== Polar metabolites in Escherichia coli K-12 MG1655 cells grown in M63 minimal medium ==

MG1655 is the standard non-pathogenic K-12 laboratory strain of Escherichia coli. The study used it as a reference against the uropathogenic strain UTI89 when looking for metabolites linked to virulence. Cells were started in LB broth, diluted into M63 minimal salts medium and grown for 18 hours at 37 °C. Cell pellets were then extracted with cold methanol and acetonitrile and measured with a targeted panel of polar metabolites.

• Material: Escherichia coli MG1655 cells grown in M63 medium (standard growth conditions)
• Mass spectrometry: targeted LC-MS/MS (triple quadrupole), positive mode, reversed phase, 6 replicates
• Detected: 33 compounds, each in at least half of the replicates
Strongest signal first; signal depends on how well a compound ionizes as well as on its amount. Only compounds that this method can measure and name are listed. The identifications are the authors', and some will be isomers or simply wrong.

Inosine; Adenine; Agmatine; Betaine; Cytosine; Cytidine; Thymine; Glutamic acid; Proline; S-Adenosylhomocysteine; Putrescine; Spermidine; Tryptophan; AMP; Arginine; Deoxycytidine; 3-Guanidinopropionic acid; Methionine; Uracil; Aspartic acid.
Aminoadipic acid; Deoxyguanosine; Lysine; Glutamine; Citrulline; Ornithine; IMP; 2'-Deoxycytidine 5'-monophosphate; Homocysteine; Asparagine; N-Acetylmethionine; Histidine; Phenyllactic acid.

Purine nucleosides and bases (inosine, adenine) rank high, as do intermediates of the arginine–polyamine route, including agmatine, putrescine and spermidine. Peak areas from a targeted panel also depend on how well each compound ionizes, so positions in the ranking are only a rough guide to relative amounts. Glutamate, usually among the most plentiful metabolites inside E. coli, ranks lower here than would be expected from its known concentration.